# Plasmodium falciparum PF3D7_1023700 – Uncharacterized protein [Q8IJG8]

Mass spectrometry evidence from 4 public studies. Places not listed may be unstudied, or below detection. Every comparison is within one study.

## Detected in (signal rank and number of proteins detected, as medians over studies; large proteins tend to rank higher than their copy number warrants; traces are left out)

gametocytes [no. 120 of 4300 (1 study)]
stage V gametocytes [no. 610 of 2300 (1 study)]
cultured cells [no. 1300 of 4100 (1 study)]

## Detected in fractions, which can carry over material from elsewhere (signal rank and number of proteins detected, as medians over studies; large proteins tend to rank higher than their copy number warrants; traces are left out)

gametocytes, 25-35% sucrose fraction [no. 92 of 1600 (1 study)]
gametocytes, 45-60% sucrose fraction [no. 230 of 1700 (1 study)]
gametocytes, 35-45% sucrose fraction [no. 240 of 1700 (1 study)]

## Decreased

GD1 knockout vs wild type, day 3 — Plasmodium falciparum gametocytes in cultured human red blood cells — 2.5× (n=5)
GD1 knockout vs wild type, day 5 — Plasmodium falciparum gametocytes in cultured human red blood cells — 5.3× (n=5)
DPL deletion vs wild type, day 6 — Plasmodium falciparum IGP2 gametocytes in cultured human red blood cells — 4.8× (n=4)
DPL deletion vs wild type, day 9 — Plasmodium falciparum IGP2 gametocytes in cultured human red blood cells — 8.2× (n=4)
DPL deletion vs wild type, day 12 — Plasmodium falciparum IGP2 gametocytes in cultured human red blood cells — 8.7× (n=4)

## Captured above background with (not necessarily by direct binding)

Pfs230-FLAG pull-down vs wild-type (untagged) pull-down — anti-FLAG pull-downs from stage V gametocytes of Plasmodium falciparum NF54/iGP2 — 98× (n=3)